PP_2275 Uncharacterized protein, Pseudomonas putida [Q88KL5]

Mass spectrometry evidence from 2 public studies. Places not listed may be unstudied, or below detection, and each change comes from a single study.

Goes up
30 mM NaF vs no NaF in PP_3125 deletion — Pseudomonas putida KT2440 cells in early exponential growth — 2.1-fold (n=3)
0.2 mM NaF vs no NaF in crcB deletion — Pseudomonas putida KT2440 cells in early exponential growth — 2.9-fold (n=3)

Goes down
48 h vs 8 h in tubes — Pseudomonas putida KT2440 engineered strain 2595 — quantified only in tube 8 h (n=3)